Title: Membrane-fraction proteome of cultured mouse small intestinal epithelial cells from a sequential liver fluke co-culture model [1-265 of 6369]

Newly excysted juveniles of the liver fluke Fasciola hepatica cross the intestinal wall, move through the peritoneal cavity and then invade the liver. To mimic the first two steps, cultured mouse small intestinal epithelial cells and then mesothelial cells were exposed to the juveniles in sequence. Each host cell type was split into membrane and cytosolic fractions. This page pools the membrane fraction of the epithelial cells across control and co-culture conditions.

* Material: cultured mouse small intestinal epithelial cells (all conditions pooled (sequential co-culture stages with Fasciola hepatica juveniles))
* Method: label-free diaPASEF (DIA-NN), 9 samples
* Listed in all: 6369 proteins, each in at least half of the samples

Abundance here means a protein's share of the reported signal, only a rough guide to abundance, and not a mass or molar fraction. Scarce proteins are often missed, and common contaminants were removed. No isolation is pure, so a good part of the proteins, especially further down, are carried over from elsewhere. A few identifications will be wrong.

* Actb/Actg1, Actin, cytoplasmic 1 — 2%, known location: cytoplasm and cytoskeleton
* Vim, Vimentin — 1.5%, known location: cytoplasm and cytoskeleton
* Hspe1, 10 kDa heat shock protein, mitochondrial — 1.2%, known location: mitochondrion
* Pdia3, Protein disulfide-isomerase A3 — 1.1%, known location: endoplasmic reticulum and melanosome
* Hsp90b1, Endoplasmin — 0.91%, known location: endoplasmic reticulum and sarcoplasmic reticulum lumen
* Hspa5, Endoplasmic reticulum chaperone BiP — 0.87%, known location: endoplasmic reticulum and melanosome
* Atp5f1b, ATP synthase F(1) complex catalytic subunit beta, mitochondrial — 0.87%, known location: mitochondrion
* Aldh2, Aldehyde dehydrogenase, mitochondrial — 0.82%, known location: mitochondrion
* Gapdh, Glyceraldehyde-3-phosphate dehydrogenase — 0.7%, known location: cytoplasm and cytosol
* P4hb, Protein disulfide-isomerase — 0.68%, known location: endoplasmic reticulum and melanosome
* Eef1a1, Elongation factor 1-alpha 1 — 0.65%, known location: cytoplasm and nucleus
* Hspa8, Heat shock cognate 71 kDa protein — 0.64%, known location: cytoplasm and melanosome
* Hspd1, 60 kDa heat shock protein, mitochondrial — 0.57%, known location: mitochondrion
* Mdh2, Malate dehydrogenase, mitochondrial — 0.54%, known location: mitochondrion
* Rab11b/Rab11a, Ras-related protein Rab-11B — 0.52%, known location: recycling endosome membrane and cytoplasmic vesicle
* Calr, Calreticulin — 0.48%, known location: endoplasmic reticulum and cytoplasm
* Rab7a, Ras-related protein Rab-7a — 0.48%, known location: cytoplasmic vesicle and phagosome membrane
* Hspa9, Stress-70 protein, mitochondrial — 0.47%, known location: mitochondrion and nucleus
* Ahnak, AHNAK nucleoprotein — 0.46%
* Trap1, Heat shock protein 75 kDa, mitochondrial — 0.42%, known location: mitochondrion
* Rap1a/Rap1b, Ras-related protein Rap-1A — 0.41%, known location: cell membrane and cell junction
* Canx, Calnexin — 0.4%, known location: endoplasmic reticulum and mitochondrion
* H2ac21, Histone H2A type 2-B — 0.4%, known location: nucleus and chromosome
* Slc25a3, Solute carrier family 25 member 3 — 0.37%, known location: mitochondrion
* H3-5/H3c1/H3c2/…, Histone H3.3C — 0.35%, known location: nucleus and chromosome
* Got2, Aspartate aminotransferase, mitochondrial — 0.35%, known location: mitochondrion and cell membrane
* Slc25a5, ADP/ATP translocase 2 — 0.35%, known location: mitochondrion and membrane
* Cs, Citrate synthase, mitochondrial — 0.34%, known location: mitochondrion
* H2bc7/H2bc14/H2bc3/…, Histone H2B type 1-F/J/L — 0.33%, known location: nucleus and chromosome
* H4c1, Histone H4 — 0.33%, known location: nucleus and chromosome
* Rhoc/Rhoa, Rho-related GTP-binding protein RhoC — 0.31%, known location: cell membrane and cleavage furrow
* Pkm, Pyruvate kinase PKM — 0.29%, known location: cytoplasm and nucleus
* Npm1, Nucleophosmin — 0.28%, known location: nucleus and nucleolus
* Aco2, Aconitate hydratase, mitochondrial — 0.27%, known location: mitochondrion
* Ganab, Neutral alpha-glucosidase AB — 0.27%, known location: endoplasmic reticulum and Golgi
* Prdx5, Peroxiredoxin-5, mitochondrial — 0.25%, known location: mitochondrion and cytoplasm
* Rab1b, Ras-related protein Rab-1B — 0.25%, known location: cytoplasm and membrane
* Pdia6, Protein disulfide-isomerase A6 — 0.25%, known location: endoplasmic reticulum and cell membrane
* Cyb5a, Cytochrome b5 — 0.24%, known location: endoplasmic reticulum and microsome membrane
* Calu, Calumenin — 0.24%, known location: endoplasmic reticulum and Golgi
* Tpm3, Tropomyosin alpha-3 chain — 0.24%, known location: cytoplasm and cytoskeleton
* Grpel1, GrpE protein homolog 1, mitochondrial — 0.24%, known location: mitochondrion
* Arf4/Arf1/Arf5/…, ADP-ribosylation factor 4 — 0.23%, known location: Golgi and membrane
* Dlst, Dihydrolipoyllysine-residue succinyltransferase component of 2-oxoglutarate dehydrogenase complex, mitochondrial — 0.22%, known location: mitochondrion and nucleus
* Cltc, Clathrin heavy chain 1 — 0.22%, known location: cytoplasmic vesicle membrane and membrane
* Rps27a, Ubiquitin-ribosomal protein eS31 fusion protein — 0.22%, known location: cytoplasm and nucleus
* Cavin1, Caveolae-associated protein 1 — 0.21%, known location: membrane and caveola
* Actn3/Actn4/Actn1, Alpha-actinin-3 — 0.21%
* Gnai2, Guanine nucleotide-binding protein G(i) subunit alpha-2 — 0.2%, known location: cytoplasm and cytoskeleton
* Hnrnpu, Heterogeneous nuclear ribonucleoprotein U — 0.2%, known location: nucleus and chromosome
* Prdx1, Peroxiredoxin-1 — 0.2%, known location: cytoplasm
* Cav1, Caveolin-1 — 0.2%, known location: Golgi and cell membrane
* Cd34, Hematopoietic progenitor cell antigen CD34 — 0.2%, known location: membrane
* Mtco2, Cytochrome c oxidase subunit 2 — 0.19%, known location: mitochondrion
* Rps9, Small ribosomal subunit protein uS4 — 0.19%, known location: cytoplasm and nucleus
* Plec, Plectin — 0.19%, known location: cytoplasm and cytoskeleton
* Anxa2, Annexin A2 — 0.19%, known location: secreted and extracellular space
* Ephx1, Epoxide hydrolase 1 — 0.19%, known location: microsome membrane and endoplasmic reticulum
* Prkcsh, Glucosidase 2 subunit beta — 0.19%, known location: endoplasmic reticulum
* Ppib, Peptidyl-prolyl cis-trans isomerase B — 0.19%, known location: endoplasmic reticulum and melanosome
* Acta1, Actin, alpha skeletal muscle — 0.19%, known location: cytoplasm and cytoskeleton
* Cyb5r3, NADH-cytochrome b5 reductase 3 — 0.18%, known location: endoplasmic reticulum and mitochondrion
* Ncl, Nucleolin — 0.18%, known location: nucleus and nucleolus
* Idh3a, Isocitrate dehydrogenase [NAD] subunit alpha, mitochondrial — 0.18%, known location: mitochondrion
* Por, NADPH--cytochrome P450 reductase — 0.18%, known location: endoplasmic reticulum
* Vat1, Synaptic vesicle membrane protein VAT-1 homolog — 0.18%, known location: cytoplasm and mitochondrion
* Rpl27, Large ribosomal subunit protein eL27 — 0.18%, known location: cytoplasm and cytosol
* Rab1a, Ras-related protein Rab-1A — 0.17%, known location: Golgi and endoplasmic reticulum
* Hnrnpa2b1, Heterogeneous nuclear ribonucleoproteins A2/B1 — 0.17%, known location: nucleus and nucleoplasm
* Atp5f1d, ATP synthase F(1) complex subunit delta, mitochondrial — 0.17%, known location: mitochondrion
* Rps8, Small ribosomal subunit protein eS8 — 0.17%, known location: cytoplasm and membrane
* Shmt2, Serine hydroxymethyltransferase, mitochondrial — 0.17%, known location: mitochondrion and cytoplasm
* Hsp90ab1, Heat shock protein HSP 90-beta — 0.17%, known location: cytoplasm and melanosome
* Myof, Myoferlin — 0.17%, known location: cell membrane and nucleus
* P4ha1, Prolyl 4-hydroxylase subunit alpha-1 — 0.16%, known location: endoplasmic reticulum
* Hnrnpa1, Heterogeneous nuclear ribonucleoprotein A1 — 0.16%, known location: nucleus and cytoplasm
* Atp5f1e, ATP synthase F(1) complex subunit epsilon, mitochondrial — 0.16%, known location: mitochondrion
* Atp5po, ATP synthase peripheral stalk subunit OSCP, mitochondrial — 0.16%, known location: mitochondrion
* Srsf1, Serine/arginine-rich splicing factor 1 — 0.16%, known location: cytoplasm and nucleus
* Flnb, Filamin-B — 0.16%, known location: cytoplasm and cell cortex
* Tufm, Elongation factor Tu, mitochondrial — 0.16%, known location: mitochondrion
* Cox4i1, Cytochrome c oxidase subunit 4 isoform 1, mitochondrial — 0.16%, known location: mitochondrion
* Etfb, Electron transfer flavoprotein subunit beta — 0.16%, known location: mitochondrion
* Itgb1, Integrin beta-1 — 0.16%, known location: cell membrane and cell projection
* Ogdh, 2-oxoglutarate dehydrogenase complex component E1 — 0.16%, known location: mitochondrion and nucleus
* Rtn4, Reticulon-4 — 0.15%, known location: endoplasmic reticulum and cell membrane
* Rpl18, Large ribosomal subunit protein eL18 — 0.15%, known location: cytoplasm and cytosol
* Nup93, Nuclear pore complex protein Nup93 — 0.15%, known location: nucleus and nuclear pore complex
* Atp5f1c, ATP synthase subunit gamma — 0.15%
* Lrrc59, Leucine-rich repeat-containing protein 59 — 0.15%, known location: microsome membrane and endoplasmic reticulum
* Eef1g, Elongation factor 1-gamma — 0.15%
* Eef2, Elongation factor 2 — 0.15%, known location: cytoplasm and nucleus
* Rab6a, Ras-related protein Rab-6A — 0.15%, known location: Golgi and cytoplasmic vesicle
* Slc25a4/Slc25a5, ADP/ATP translocase 1 — 0.14%, known location: mitochondrion and membrane
* Etfa, Electron transfer flavoprotein subunit alpha, mitochondrial — 0.14%, known location: mitochondrion
* Rps18, Small ribosomal subunit protein uS13 — 0.14%, known location: cytoplasm
* Hnrnpa3, Heterogeneous nuclear ribonucleoprotein A3 — 0.14%, known location: nucleus
* Rac1, Ras-related C3 botulinum toxin substrate 1 — 0.14%, known location: cell membrane and melanosome
* Gnb1, Guanine nucleotide-binding protein G(I)/G(S)/G(T) subunit beta-1 — 0.14%
* Txndc12, Thioredoxin domain-containing protein 12 — 0.14%, known location: endoplasmic reticulum
* Erp29, Endoplasmic reticulum resident protein 29 — 0.14%, known location: endoplasmic reticulum and melanosome
* Gnb2, Guanine nucleotide-binding protein G(I)/G(S)/G(T) subunit beta-2 — 0.14%, known location: cytoplasm and perinuclear region
* Rps16, Small ribosomal subunit protein uS9 — 0.14%, known location: cytoplasm and nucleus
* Nup85, Nuclear pore complex protein Nup85 — 0.14%, known location: nucleus and nuclear pore complex
* F11r, Junctional adhesion molecule A — 0.14%, known location: cell junction and tight junction
* Ran, GTP-binding nuclear protein Ran — 0.14%, known location: nucleus and cytoplasm
* Rps3a, Small ribosomal subunit protein eS1 — 0.14%, known location: cytoplasm and nucleus
* Glud1, Glutamate dehydrogenase 1, mitochondrial — 0.13%, known location: mitochondrion and endoplasmic reticulum
* Atp5mf, ATP synthase F(0) complex subunit f, mitochondrial — 0.13%, known location: mitochondrion
* Rpl14, Large ribosomal subunit protein eL14 — 0.13%, known location: cytoplasm
* Tmed10, Transmembrane emp24 domain-containing protein 10 — 0.13%, known location: endoplasmic reticulum and Golgi
* Rpl6, Large ribosomal subunit protein eL6 — 0.13%, known location: cytoplasm and cytosol
* Aldoa, Fructose-bisphosphate aldolase A — 0.13%, known location: cytoplasm and myofibril
* Hnrnpab, Heterogeneous nuclear ribonucleoprotein A/B — 0.13%, known location: nucleus and cytoplasm
* Flna, Filamin-A — 0.13%, known location: cytoplasm and cell cortex
* Vcp, Transitional endoplasmic reticulum ATPase — 0.13%, known location: cytoplasm and cytosol
* Snrpb, Small nuclear ribonucleoprotein-associated protein B — 0.13%, known location: cytoplasm and cytosol
* Ppia, Peptidyl-prolyl cis-trans isomerase A — 0.13%, known location: cytoplasm and secreted
* Rps25, Small ribosomal subunit protein eS25 — 0.13%, known location: cytoplasm
* Hnrnpk, Heterogeneous nuclear ribonucleoprotein K — 0.13%, known location: cytoplasm and nucleus
* Hadhb, Trifunctional enzyme subunit beta, mitochondrial — 0.12%, known location: mitochondrion and endoplasmic reticulum
* Ahnak2, AHNAK nucleoprotein 2 — 0.12%
* Rpl27a, Large ribosomal subunit protein uL15 — 0.12%, known location: cytoplasm
* Rpl10a, Large ribosomal subunit protein uL1 — 0.12%, known location: cytoplasm
* Rpl26, Large ribosomal subunit protein uL24 — 0.12%, known location: cytoplasm
* Snrpd3, Small nuclear ribonucleoprotein Sm D3 — 0.12%, known location: cytoplasm and cytosol
* Atp2a2, Sarcoplasmic/endoplasmic reticulum calcium ATPase 2 — 0.12%, known location: endoplasmic reticulum and sarcoplasmic reticulum membrane
* Rps14, Small ribosomal subunit protein uS11 — 0.12%, known location: cytoplasm and nucleus
* Procr, Endothelial protein C receptor — 0.12%, known location: membrane
* Rps3, Small ribosomal subunit protein uS3 — 0.12%, known location: cytoplasm and nucleus
* Tuba1a/Tuba1c, Tubulin alpha-1A chain — 0.12%, known location: cytoplasm and cytoskeleton
* Prdx3, Thioredoxin-dependent peroxide reductase, mitochondrial — 0.12%, known location: mitochondrion and cytoplasm
* Vdac2, Non-selective voltage-gated ion channel VDAC2 — 0.12%, known location: mitochondrion and membrane
* Rpl12, Large ribosomal subunit protein uL11 — 0.12%, known location: cytoplasm
* Rps4x, Small ribosomal subunit protein eS4 — 0.12%, known location: cytoplasm and nucleus
* Lamp1, Lysosome-associated membrane glycoprotein 1 — 0.12%, known location: lysosome and endosome membrane
* Actn1, Alpha-actinin-1 — 0.12%, known location: cytoplasm and cytoskeleton
* Rpl13, Large ribosomal subunit protein eL13 — 0.11%, known location: cytoplasm
* Rps13, Small ribosomal subunit protein uS15 — 0.11%, known location: cytoplasm and nucleus
* Pdia4, Protein disulfide-isomerase A4 — 0.11%, known location: endoplasmic reticulum and melanosome
* Fus, RNA-binding protein FUS — 0.11%, known location: nucleus
* Rbbp4/Rbbp7, Histone-binding protein RBBP4 — 0.11%, known location: nucleus and chromosome
* Pck2, Phosphoenolpyruvate carboxykinase [GTP], mitochondrial — 0.11%, known location: mitochondrion
* Pdha1, Pyruvate dehydrogenase E1 component subunit alpha, somatic form, mitochondrial — 0.11%, known location: mitochondrion
* Atp5pd, ATP synthase peripheral stalk subunit d, mitochondrial — 0.11%, known location: mitochondrion
* Serpinh1, Serpin H1 — 0.11%, known location: endoplasmic reticulum
* Rab18, Ras-related protein Rab-18 — 0.11%, known location: endoplasmic reticulum and Golgi
* Gng12, Guanine nucleotide-binding protein G(I)/G(S)/G(O) subunit gamma-12 — 0.11%, known location: cell membrane
* Uggt1, UDP-glucose:glycoprotein glucosyltransferase 1 — 0.11%, known location: endoplasmic reticulum
* Rtn3, Reticulon-3 — 0.11%, known location: endoplasmic reticulum and Golgi
* Ctnna1, Catenin alpha-1 — 0.11%, known location: cytoplasm and cytoskeleton
* Tmed9, Transmembrane emp24 domain-containing protein 9 — 0.11%, known location: endoplasmic reticulum and Golgi
* Esam, Endothelial cell-selective adhesion molecule — 0.1%, known location: cell junction and adherens junction
* Ddost, Dolichyl-diphosphooligosaccharide--protein glycosyltransferase 48 kDa subunit — 0.1%, known location: endoplasmic reticulum
* Bst1, ADP-ribosyl cyclase/cyclic ADP-ribose hydrolase 2 — 0.1%, known location: cell membrane
* Phb2, Prohibitin-2 — 0.1%, known location: mitochondrion and cytoplasm
* Oat, Ornithine aminotransferase, mitochondrial — 0.1%, known location: mitochondrion
* Rpl34, Large ribosomal subunit protein eL34 — 0.1%, known location: cytoplasm and cytosol
* Hm13, Signal peptide peptidase — 0.1%, known location: endoplasmic reticulum and membrane
* Rpl4, Large ribosomal subunit protein uL4 — 0.1%, known location: cytoplasm
* Pgk1, Phosphoglycerate kinase 1 — 0.1%, known location: cytoplasm and cytosol
* Rps6, Small ribosomal subunit protein eS6 — 0.1%, known location: cytoplasm and nucleus
* Fam162a, Protein FAM162A — 0.1%, known location: mitochondrion
* Icam2, Intercellular adhesion molecule 2 — 0.1%, known location: membrane and cell projection
* Rps27/Rps27l, Small ribosomal subunit protein eS27 — 0.1%, known location: cytoplasm and nucleus
* Cnpy2, Protein canopy homolog 2 — 0.1%, known location: endoplasmic reticulum
* Myadm, Myeloid-associated differentiation marker — 0.1%, known location: membrane
* Snrpd2, Small nuclear ribonucleoprotein Sm D2 — 0.099%, known location: cytoplasm and cytosol
* Fh, Fumarate hydratase, mitochondrial — 0.099%, known location: mitochondrion and cytoplasm
* Rpl35, Large ribosomal subunit protein uL29 — 0.099%, known location: cytoplasm
* Rpl19, Large ribosomal subunit protein eL19 — 0.098%, known location: cytoplasm
* Lman2, Vesicular integral-membrane protein VIP36 — 0.097%, known location: Golgi
* Kpnb1, Importin subunit beta-1 — 0.097%, known location: cytoplasm and nucleus
* Ap2s1, AP-2 complex subunit sigma — 0.096%, known location: cell membrane and membrane
* Rpl23a, Large ribosomal subunit protein uL23 — 0.096%, known location: cytoplasm and nucleus
* Hmox1, Heme oxygenase 1 — 0.096%, known location: endoplasmic reticulum
* Calm1/Calm2/Calm3, Calmodulin-1 — 0.096%, known location: cytoplasm and cytoskeleton
* Hsd17b12, Very-long-chain 3-oxoacyl-CoA reductase — 0.096%, known location: endoplasmic reticulum
* Rps20, Small ribosomal subunit protein uS10 — 0.096%, known location: cytoplasm
* Ckap4, Cytoskeleton-associated protein 4 — 0.096%, known location: endoplasmic reticulum and cell membrane
* Ldha, L-lactate dehydrogenase A chain — 0.095%, known location: cytoplasm
* Rps15a, Small ribosomal subunit protein uS8 — 0.094%, known location: cytoplasm and nucleus
* Rab5c, Ras-related protein Rab-5C — 0.094%, known location: cell membrane and early endosome membrane
* Ero1a, ERO1-like protein alpha — 0.094%, known location: endoplasmic reticulum and Golgi
* Rps2, Small ribosomal subunit protein uS5 — 0.094%, known location: cytoplasm and nucleus
* Rab2a, Ras-related protein Rab-2A — 0.093%, known location: endoplasmic reticulum and melanosome
* C1qbp, Complement component 1 Q subcomponent-binding protein, mitochondrial — 0.093%, known location: mitochondrion and nucleus
* Rab14, Ras-related protein Rab-14 — 0.093%, known location: recycling endosome and early endosome membrane
* Cox6c, Cytochrome c oxidase subunit 6C — 0.093%, known location: mitochondrion
* Rpl7a, Large ribosomal subunit protein eL8 — 0.092%, known location: cytoplasm
* Hyou1, Hypoxia up-regulated protein 1 — 0.092%, known location: endoplasmic reticulum
* Itga3, Integrin alpha-3 — 0.091%, known location: cell membrane and cell projection
* Aldh18a1, Delta-1-pyrroline-5-carboxylate synthase — 0.091%, known location: mitochondrion
* Atp5pb, ATP synthase peripheral stalk subunit b, mitochondrial — 0.091%, known location: mitochondrion
* Tpm4, Tropomyosin alpha-4 chain — 0.091%, known location: cytoplasm and cytoskeleton
* Pttg1ip, Pituitary tumor-transforming gene 1 protein-interacting protein — 0.09%, known location: cell membrane and cytoplasm
* Scp2, Sterol carrier protein 2 — 0.09%, known location: cytoplasm and peroxisome
* Rab21, Ras-related protein Rab-21 — 0.09%, known location: endoplasmic reticulum and Golgi
* Myl12b, Myosin regulatory light chain 12B — 0.09%
* Rpl32, Large ribosomal subunit protein eL32 — 0.09%, known location: cytoplasm
* Sparc, SPARC — 0.09%, known location: secreted and extracellular space
* Cd93, Complement component C1q receptor — 0.089%, known location: cell membrane
* Hnrnph1, Heterogeneous nuclear ribonucleoprotein H — 0.089%, known location: nucleus and nucleoplasm
* Dlat, Dihydrolipoyllysine-residue acetyltransferase component of pyruvate dehydrogenase complex, mitochondrial — 0.089%, known location: mitochondrion
* Ethe1, Persulfide dioxygenase ETHE1, mitochondrial — 0.089%, known location: cytoplasm and nucleus
* Ap2b1, AP-2 complex subunit beta — 0.088%, known location: cell membrane and membrane
* Pdhb, Pyruvate dehydrogenase E1 component subunit beta, mitochondrial — 0.088%, known location: mitochondrion
* Hadha, Trifunctional enzyme subunit alpha, mitochondrial — 0.088%, known location: mitochondrion
* Rpl7, Large ribosomal subunit protein uL30 — 0.087%, known location: cytoplasm
* Plp2, Proteolipid protein 2 — 0.086%, known location: membrane
* Rps7, Small ribosomal subunit protein eS7 — 0.086%, known location: cytoplasm and cytoskeleton
* Rpl15, Large ribosomal subunit protein eL15 — 0.086%, known location: cytoplasm
* Sdha, Succinate dehydrogenase [ubiquinone] flavoprotein subunit, mitochondrial — 0.086%, known location: mitochondrion
* U2surp, U2 snRNP-associated SURP motif-containing protein — 0.086%, known location: nucleus
* Lamp2, Lysosome-associated membrane glycoprotein 2 — 0.085%, known location: lysosome and endosome membrane
* Ctsd, Cathepsin D — 0.085%, known location: lysosome and melanosome
* Rab10, Ras-related protein Rab-10 — 0.085%, known location: cytoplasmic vesicle membrane and Golgi
* Srsf7, Serine/arginine-rich splicing factor 7 — 0.084%, known location: nucleus and cytoplasm
* Atp5me, ATP synthase F(0) complex subunit e, mitochondrial — 0.084%, known location: mitochondrion
* Rpl35a, Large ribosomal subunit protein eL33 — 0.084%, known location: cytoplasm
* Ap2m1, AP-2 complex subunit mu — 0.083%, known location: cell membrane and membrane
* Rpl13a, Large ribosomal subunit protein uL13 — 0.083%, known location: cytoplasm
* Nos3, Nitric oxide synthase 3 — 0.083%, known location: membrane and caveola
* Tagln2, Transgelin-2 — 0.083%
* Thbd, Thrombomodulin — 0.082%, known location: membrane
* Vdac1, Non-selective voltage-gated ion channel VDAC1 — 0.082%, known location: mitochondrion and cell membrane
* Rpl31, Large ribosomal subunit protein eL31 — 0.082%, known location: cytoplasm
* Slc2a1, Solute carrier family 2, facilitated glucose transporter member 1 — 0.082%, known location: cell membrane and photoreceptor inner segment
* Reep5, Receptor expression-enhancing protein 5 — 0.081%, known location: endoplasmic reticulum and sarcoplasmic reticulum membrane
* Capzb, F-actin-capping protein subunit beta — 0.081%, known location: cytoplasm and cytoskeleton
* Oxct1, Succinyl-CoA:3-ketoacid coenzyme A transferase 1, mitochondrial — 0.081%, known location: mitochondrion
* Gnas, Guanine nucleotide-binding protein G(s) subunit alpha isoforms XLas — 0.081%, known location: cell membrane and apical cell membrane
* Rpl22, Large ribosomal subunit protein eL22 — 0.081%, known location: cytoplasm
* Snrnp70, U1 small nuclear ribonucleoprotein 70 kDa — 0.081%, known location: nucleus and nucleoplasm
* Hmox2, Heme oxygenase 2 — 0.08%, known location: microsome membrane and endoplasmic reticulum
* Ctnnd1, Catenin delta-1 — 0.08%, known location: cell junction and adherens junction
* Hsp90aa1, Heat shock protein HSP 90-alpha — 0.08%, known location: nucleus and cytoplasm
* Rpl18a, Large ribosomal subunit protein eL20 — 0.079%, known location: cytoplasm
* Atp1a1, Sodium/potassium-transporting ATPase subunit alpha-1 — 0.079%, known location: cell membrane and basolateral cell membrane
* Sptan1, Spectrin alpha chain, non-erythrocytic 1 — 0.079%, known location: cytoplasm and cytoskeleton
* Pmpca, Mitochondrial-processing peptidase subunit alpha — 0.078%, known location: mitochondrion
* Ppic, Peptidyl-prolyl cis-trans isomerase C — 0.078%, known location: cytoplasm
* Cd68, Macrosialin — 0.078%, known location: endosome membrane and lysosome
* Gls, Glutaminase kidney isoform, mitochondrial — 0.078%, known location: mitochondrion and cytoplasm
* Fkbp10, Peptidyl-prolyl cis-trans isomerase FKBP10 — 0.078%, known location: endoplasmic reticulum
* H2ac4/H2ac6/H2ac7/…, Histone H2A type 1-B — 0.078%, known location: nucleus and chromosome
* Pcbp1, Poly(rC)-binding protein 1 — 0.078%, known location: nucleus and cytoplasm
* Cd44, CD44 antigen — 0.078%, known location: cell membrane and cell projection
* Rpn1, Dolichyl-diphosphooligosaccharide--protein glycosyltransferase subunit 1 — 0.077%, known location: endoplasmic reticulum
* Snrpe, Small nuclear ribonucleoprotein E — 0.077%, known location: cytoplasm and cytosol
* Lman1, Protein ERGIC-53 — 0.077%, known location: endoplasmic reticulum and Golgi
* Acads, Short-chain specific acyl-CoA dehydrogenase, mitochondrial — 0.077%, known location: mitochondrion
* Rps26, Small ribosomal subunit protein eS26 — 0.076%, known location: cytoplasm and cytosol
* Eif4a2/Eif4a1, Eukaryotic initiation factor 4A-II — 0.076%
* Actn4, Alpha-actinin-4 — 0.076%, known location: nucleus and cytoplasm
* Rpl23, Large ribosomal subunit protein uL14 — 0.076%, known location: cytoplasm
* Rps11, Small ribosomal subunit protein uS17 — 0.076%, known location: cytoplasm and nucleus
* Cct8, T-complex protein 1 subunit theta — 0.076%, known location: cytoplasm and cytoskeleton
* Ak2, Adenylate kinase 2, mitochondrial — 0.076%, known location: mitochondrion
* Pecam1, Platelet endothelial cell adhesion molecule — 0.075%, known location: cell membrane and membrane raft
* Snrpg, Small nuclear ribonucleoprotein G — 0.074%, known location: cytoplasm and cytosol
* Tm9sf3, Transmembrane 9 superfamily member 3 — 0.073%, known location: membrane
* Tpm1, Tropomyosin alpha-1 chain — 0.073%, known location: cytoplasm and cytoskeleton
* Surf4, Surfeit locus protein 4 — 0.073%, known location: endoplasmic reticulum and Golgi
* Hnrnpf, Heterogeneous nuclear ribonucleoprotein F — 0.073%, known location: nucleus and nucleoplasm

The fraction is crude: endoplasmic reticulum chaperones (Hsp90b1, Hspa5, Pdia3, Calr, Canx) and mitochondrial proteins (Hspe1, Hspd1, Atp5f1b, Aldh2, Mdh2) lead the list, along with small GTPases such as Rab7a, Rab11 and Rap1. Histones are also prominent, so nuclear material co-sediments with the membranes. Vimentin ranks near the top, which is common in epithelial lines kept in culture.